## NUBP1 (Cytosolic Fe-S cluster assembly factor NUBP1), Bos taurus

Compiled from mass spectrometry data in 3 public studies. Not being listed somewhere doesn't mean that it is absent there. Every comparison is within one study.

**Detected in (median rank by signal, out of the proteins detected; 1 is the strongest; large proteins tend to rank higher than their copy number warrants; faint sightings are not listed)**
- testis | no. 2200 of 4400 (1 study)
- arcuate nucleus | no. 2900 of 4300 (1 study)

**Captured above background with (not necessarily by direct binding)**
- immunoprecipitates from bovine testis; anti-alpha4s pull-down vs OX8 control antibody pull-down: quantified only in anti-alpha4s (n=4)